Clathrin light chain B (Cltb) in Mus musculus (entries 1 to 223 of 446)

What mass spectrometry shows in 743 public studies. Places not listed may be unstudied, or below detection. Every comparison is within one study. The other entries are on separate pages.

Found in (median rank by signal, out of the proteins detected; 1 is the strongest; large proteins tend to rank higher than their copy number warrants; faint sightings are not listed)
• kidney glomerulus — rank 170 of 8800 (1 study)
• pancreatic cancer organoids — rank 190 of 5100 (1 study)
• frontal cortex — rank 180 of 4200 (3 studies, 48 to 1200)
• kidney tubules — rank 250 of 6100 (2 studies, 170 to 320)
• prefrontal cortex — rank 240 of 5600 (4 studies, 160 to 3400)
• olfactory bulb — rank 200 of 3600 (3 studies, 43 to 230)
• cultured hippocampal neurons — rank 260 of 4400 (1 study)
• glomeruli — rank 380 of 9700 (1 study)
• motor cortex — rank 210 of 2100 (1 study)
• midbrain — rank 380 of 5100 (1 study)
• cerebellum — rank 320 of 3500 (12 studies, middle half 120 to 460)
• striatum — rank 370 of 4700 (11 studies, middle half 320 to 500)
• brain endothelial cells — rank 340 of 3700 (6 studies, 180 to 750)
• lens fiber cells — rank 280 of 2300 (1 study)
• ventral tegmental area — rank 330 of 3200 (1 study)
• pancreatic beta cells — rank 310 of 2700 (2 studies, 140 to 480)
• intestine — rank 520 of 7600 (3 studies, 370 to 730)
• muscle-tendon junction — rank 350 of 3400 (1 study)
• brain — rank 400 of 4400 (45 studies, middle half 300 to 690)
• Purkinje cells — rank 320 of 2600 (1 study)
• hippocampus — rank 390 of 4000 (48 studies, middle half 320 to 620)
• cerebral cortex — rank 420 of 4500 (15 studies, middle half 340 to 480)
• large intestine — rank 550 of 7300 (1 study)
• hypothalamus — rank 410 of 3900 (9 studies, middle half 310 to 420)
• cortex — rank 380 of 3400 (4 studies, 310 to 1100)
• pancreatic cancer cells — rank 560 of 7100 (1 study)
• circle of Willis — rank 420 of 4000 (1 study)
• pancreatic islets — rank 510 of 5500 (7 studies, 260 to 3300)
• dentate gyrus — rank 430 of 3800 (2 studies)
• cerebral microvessels — rank 340 of 2300 (1 study)
• podocytes — rank 550 of 5500 (2 studies, 480 to 620)
• peritoneal macrophages — rank 630 of 6800 (1 study)
• small intestine — rank 610 of 6000 (2 studies, 320 to 900)
• skin fibroblasts — rank 590 of 5400 (1 study)
• full-grown oocytes — rank 460 of 3200 (2 studies, 300 to 610)
• dorsal root ganglion — rank 720 of 7900 (3 studies, 370 to 1100)
• glomerulus — rank 530 of 4200 (5 studies, 220 to 1600)
• forebrain — rank 560 of 4700 (2 studies, 260 to 860)
• spinal cord — rank 470 of 3300 (6 studies, 210 to 840)
• Paneth cells (Mus musculus with Salmonella enterica) — rank 590 of 4600 (1 study)
• Paneth cells — rank 600 of 4600 (1 study)
• mast cells — rank 720 of 6600 (1 study)
• liver sinusoidal endothelial cells — rank 720 of 6500 (1 study)
• abscess interface (Mus musculus with Staphylococcus aureus) — rank 420 of 2200 (1 study)
• colonic mucus — rank 350 of 1500 (1 study)
• thalamus — rank 640 of 5200 (2 studies, 500 to 790)
• hippocampal CA pyramidal cell layer — rank 550 of 3800 (1 study)
• lung — rank 680 of 5700 (19 studies, middle half 570 to 980)
• GT1-7 cells — rank 560 of 3700 (1 study)
• splenic red pulp macrophages — rank 730 of 6400 (1 study)
• distal colon — rank 710 of 6000 (1 study)
• cultured microglia — rank 780 of 7000 (1 study)
• MII oocytes — rank 680 of 5200 (3 studies, 540 to 1000)
• cortico-hippocampal neurons — rank 580 of 3800 (1 study)
• oocytes — rank 430 of 2000 (8 studies, middle half 350 to 560)
• proximal colon — rank 740 of 5900 (1 study)
• intestinal epithelial cells — rank 820 of 7300 (1 study)
• flexor digitorum brevis muscle — rank 400 of 1700 (1 study)
• brainstem — rank 700 of 5000 (2 studies, 400 to 990)
• gonadal adipose tissue — rank 810 of 6400 (1 study)
• neuroblastoma tumor — rank 920 of 8200 (2 studies, 860 to 980)
• aorta — rank 610 of 3600 (5 studies, 510 to 830)
• immortalized bone marrow-derived macrophages — rank 680 of 4400 (5 studies, 410 to 2000)
• somatosensory cortex — rank 160 of 250 (1 study)
• neural retina — rank 800 of 6200 (2 studies, 480 to 1100)
• dentate gyrus granule cell layer — rank 620 of 3700 (1 study)
• nucleus accumbens — rank 420 of 1700 (4 studies, 300 to 830)
• kidney cortex — rank 440 of 1800 (1 study)
• hepatoma cells — rank 990 of 8600 (1 study)
• cardiac endothelial cells — rank 490 of 2100 (1 study)
• jejunum — rank 880 of 6700 (2 studies, 560 to 1200)
• stomach — rank 940 of 7700 (3 studies, 820 to 1000)
• Neuro-2a cells — rank 900 of 6900 (3 studies, 780 to 2400)
• bEnd.3 cells — rank 790 of 5300 (2 studies, 700 to 880)
• cecal submucosal edema — rank 490 of 2100 (1 study)
• colon epithelium (Mus musculus with Citrobacter rodentium) — rank 890 of 6300 (1 study)
• lung fibroblasts — rank 940 of 7100 (1 study)
• gonadal white adipocytes — rank 980 of 7600 (1 study)
• 1-cell embryo — rank 520 of 2000 (2 studies, 340 to 700)
• muscle — rank 690 of 3500 (1 study)
• cortical neurons — rank 850 of 5200 (8 studies, middle half 540 to 1300)
• retina — rank 660 of 3100 (13 studies, middle half 480 to 760)
• RIL-175 cells — rank 520 of 1900 (1 study)
• renal proximal tubule cells — rank 540 of 2000 (1 study)
• small cell lung cancer cells — rank 930 of 5700 (1 study)
• diaphragm — rank 980 of 6100 (1 study)
• trachea — rank 450 of 1300 (1 study)
• medial forebrain bundle — rank 480 of 1500 (1 study)
• late 2-cell embryo — rank 920 of 5200 (2 studies, 700 to 1200)
• caudate putamen — rank 490 of 1500 (1 study)
• medial prefrontal cortex — rank 630 of 2400 (1 study)
• BV-2 cells — rank 1000 of 6000 (5 studies, 650 to 2500)
• colon — rank 770 of 3400 (11 studies, middle half 610 to 1300)
• saliva — rank 700 of 2700 (1 study)
• kidney medullary cells — rank 880 of 4200 (1 study)
• lung neutrophils — rank 840 of 3800 (1 study)
• kidney — rank 990 of 5200 (23 studies, middle half 750 to 1300)
• heart left ventricle — rank 890 of 4200 (3 studies, 720 to 3000)
• left ventricle — rank 960 of 4800 (5 studies, 270 to 2600)
• ventral mesencephalon — rank 530 of 1500 (1 study)
• tendon — rank 760 of 3000 (2 studies, 410 to 1100)
• ileum — rank 840 of 3600 (2 studies, 770 to 910)
• right ventricle — rank 980 of 4900 (3 studies, 280 to 1700)
• pluripotent stem cells — rank 1200 of 7000 (1 study)
• type II pneumocytes — rank 560 of 1600 (1 study)
• subcutaneous white adipose tissue — rank 1100 of 6100 (3 studies, 770 to 1400)
• corpus callosum — rank 1000 of 5100 (2 studies, 540 to 1500)
• late 1-cell embryo — rank 1000 of 5200 (2 studies, 890 to 1200)
• 2-cell embryo — rank 610 of 1800 (2 studies, 500 to 720)
• sciatic nerve — rank 1100 of 6400 (5 studies, 580 to 1500)
• glomerular endothelial cells — rank 920 of 4000 (1 study)
• microglia — rank 1100 of 6000 (9 studies, middle half 920 to 1200)
• RAW264.7 cells — rank 1000 of 4900 (5 studies, 320 to 1500)
• sublingual gland — rank 930 of 3900 (1 study)
• 8-cell embryo — rank 660 of 1900 (4 studies, 520 to 980)
• peritoneal mast cells — rank 1000 of 4700 (1 study)
• liver — rank 1100 of 4800 (84 studies, middle half 920 to 1400)
• colon epithelial cells — rank 1000 of 4700 (5 studies, 470 to 2400)
• mini-oocytes — rank 1200 of 6000 (1 study)
• kidney abscess (Mus musculus with Staphylococcus aureus) — rank 710 of 2100 (1 study)
• cecum — rank 1000 of 4200 (1 study)
• extensor digitorum longus muscle — rank 900 of 3400 (2 studies, 460 to 1300)
• IMG microglial cells — rank 1400 of 7700 (2 studies, 1300 to 1400)
• cortical astrocytes — rank 1300 of 6500 (1 study)
• prostate — rank 860 of 3100 (2 studies, 780 to 950)
• bone marrow-derived macrophages (Mus musculus with Mycobacterium avium) — rank 720 of 2100 (1 study)
• heart — rank 940 of 3600 (29 studies, middle half 750 to 1100)
• epididymal white adipose tissue — rank 1100 of 4800 (5 studies, 580 to 1500)
• seminal vesicle — rank 380 of 560 (1 study)
• Th17 cells — rank 1200 of 6000 (1 study)
• peritoneal exudate cells — rank 1100 of 4700 (1 study)
• Hoxb8-derived macrophages — rank 1200 of 5100 (2 studies, 900 to 1400)
• C2C12 myotubes — rank 990 of 3700 (4 studies, 760 to 2100)
• hippocampal neurons — rank 1400 of 7300 (2 studies, 820 to 2000)
• BMA3.1A7 cells — rank 1200 of 5500 (1 study)
• colon enterocytes — rank 630 of 1500 (1 study)
• cortical GFP-negative cells — rank 1000 of 3900 (2 studies, 890 to 1200)
• paw skin — rank 1400 of 6900 (2 studies, 910 to 1900)
• metaphase II oocytes — rank 680 of 1600 (1 study)
• ear dermis — rank 760 of 2000 (1 study)
• Hepa 1-6 cells — rank 1300 of 6100 (2 studies, 640 to 2000)
• lung tumor — rank 1200 of 5000 (2 studies, 1200 to 1300)
• 4-cell embryo — rank 720 of 1700 (4 studies, 530 to 820)
• skeletal muscle — rank 1000 of 3500 (14 studies, middle half 750 to 1300)
• hepatocytes — rank 1300 of 5300 (4 studies, 230 to 2500)
• colon (Mus musculus with Citrobacter rodentium) — rank 1200 of 4700 (1 study)
• mIMCD-3 cells — rank 1300 of 5100 (2 studies, 1200 to 1300)
• submandibular gland — rank 1100 of 3900 (1 study)
• RAW264.7 cells (Mus musculus with Streptococcus suis) — rank 940 of 2800 (1 study)
• pancreas — rank 1200 of 4800 (4 studies, 220 to 2000)
• NIH-3T3 cells — rank 1200 of 4900 (7 studies, 690 to 1700)
• mixed forebrain culture — rank 1000 of 3300 (1 study)
• colon absorptive progenitor cells — rank 730 of 1600 (1 study)
• oocytes and preimplantation embryos — rank 920 of 2600 (1 study)
• intestinal organoids — rank 1200 of 4600 (3 studies, 970 to 1300)
• soleus muscle — rank 1200 of 4200 (7 studies, 350 to 2500)
• morula — rank 910 of 2400 (4 studies, 500 to 1100)
• cortical projection neurons — rank 700 of 1400 (1 study)
• calvarial osteoblasts — rank 1300 of 4800 (1 study)
• alveolar type 2 cells — rank 1200 of 3700 (1 study)
• AML12 cells — rank 1200 of 4100 (3 studies, 900 to 1400)
• macrophages — rank 1400 of 5500 (2 studies, 1400 to 1500)
• spinal cord stem cell cultures — rank 1400 of 4900 (1 study)
• J774A.1 cells — rank 1500 of 5900 (1 study)
• tibialis anterior muscle — rank 970 of 2400 (2 studies, 910 to 1000)
• thoracic aorta — rank 1800 of 7900 (1 study)
• rectus femoris muscle — rank 1000 of 2700 (1 study)
• MutuDC cells — rank 1600 of 6400 (1 study)
• gastrocnemius muscle — rank 1300 of 3800 (4 studies, 400 to 1500)
• thymus — rank 1800 of 7900 (2 studies, 1400 to 2300)
• tear fluid — rank 680 of 1100 (1 study)
• brown adipose tissue — rank 1400 of 4600 (9 studies, middle half 1000 to 2000)
• 3T3-L1 adipocytes — rank 990 of 2200 (1 study)
• MIN6 cells — rank 1600 of 5600 (2 studies, 1200 to 1900)
• back skin dermis — rank 930 of 1900 (1 study)
• pericytes — rank 1500 of 5000 (1 study)
• spleen — rank 2000 of 8100 (7 studies, 880 to 3500)
• visceral adipose tissue — rank 1700 of 6300 (2 studies, 1200 to 2200)
• ovary — rank 1800 of 6900 (2 studies, 1700 to 2000)
• cerebrospinal fluid — rank 990 of 2000 (2 studies, 910 to 1100)
• small intestine epithelium — rank 1400 of 4200 (2 studies, 450 to 2400)
• immortalized macrophages — rank 1600 of 4900 (1 study)
• embryonic fibroblasts — rank 1600 of 5100 (22 studies, middle half 1300 to 2000)
• intestinal crypts — rank 1400 of 3800 (2 studies, 620 to 2100)
• colon crypt stem cells — rank 900 of 1600 (1 study)
• colon secretory progenitor cells — rank 760 of 1100 (1 study)
• testis — rank 1700 of 5900 (7 studies, 770 to 3100)
• aortic arch — rank 1000 of 1900 (2 studies, 910 to 1100)
• mammary tumor cells — rank 1200 of 2800 (2 studies, 980 to 1400)
• primary neurons — rank 1600 of 5000 (2 studies, 420 to 2800)
• natural killer cells — rank 1600 of 4600 (2 studies, 1000 to 2100)
• forebrain excitatory neurons — rank 1600 of 4700 (1 study)
• B16 cells — rank 1700 of 5600 (1 study)
• muscle stem cells — rank 1800 of 5900 (2 studies, 1000 to 2600)
• lens — rank 1300 of 3100 (2 studies)
• cardiac outflow tract — rank 1900 of 6200 (1 study)
• cortical neurons (Mus musculus with West Nile virus) — rank 1600 of 4800 (1 study)
• spinal cord neural stem cells — rank 1700 of 5400 (1 study)
• subcutaneous adipose tissue — rank 1900 of 6200 (2 studies, 1400 to 2300)
• bone marrow-derived macrophages — rank 1800 of 5600 (10 studies, middle half 1300 to 2300)
• skin — rank 1200 of 2700 (3 studies, 1000 to 1600)
• gastric epithelial cells — rank 1600 of 4400 (1 study)
• fibroblasts — rank 1900 of 6400 (2 studies, 1400 to 2500)
• cortical cultures — rank 1600 of 4200 (1 study)
• cortical cultures (Mus musculus with Human alphaherpesvirus 1) — rank 1600 of 4100 (1 study)
• mesangial cells — rank 1500 of 3500 (1 study)
• cardiomyocytes — rank 1900 of 5800 (2 studies, 1800 to 2000)
• quadriceps muscle — rank 1400 of 3100 (3 studies, 800 to 2000)
• CD8+ T cells — rank 2100 of 6900 (10 studies, middle half 2000 to 2300)
• germinal vesicle oocytes — rank 1600 of 3800 (2 studies, 720 to 2400)
• reticulocytes — rank 1200 of 2000 (1 study)
• embryonic stem cells — rank 1900 of 5000 (24 studies, middle half 1400 to 2200)
• inhibitory forebrain neurons — rank 1600 of 3800 (1 study)
• forepaw — rank 1600 of 3500 (1 study)
• bone marrow-derived dendritic cells (Mus musculus with Murine coronavirus) — rank 1300 of 2600 (1 study)
• right atrium — rank 2000 of 5500 (2 studies, 910 to 3000)
• pancreatic epithelial cells — rank 2000 of 5400 (1 study)
• CD4+ T cells — rank 2200 of 6600 (8 studies, middle half 1700 to 3300)
• triceps brachii muscle — rank 1200 of 2000 (1 study)
• bone marrow-derived dendritic cells — rank 1500 of 2900 (2 studies, 1300 to 1600)
• femur — rank 2200 of 6200 (1 study)
• iKras PDAC cells — rank 2000 of 5100 (1 study)
• NSC-34 cells — rank 2200 of 6300 (1 study)